## Neurospora crassa NCU04264 Glutamate--ammonia ligase

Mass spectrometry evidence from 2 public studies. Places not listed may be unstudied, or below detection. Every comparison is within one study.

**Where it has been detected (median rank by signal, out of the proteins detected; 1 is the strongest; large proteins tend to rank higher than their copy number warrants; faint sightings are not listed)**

- mycelium [#580 of 3600 (1 study)]
- conidia [#920 of 3600 (1 study)]
- cultured cells [#1500 of 3600 (1 study)]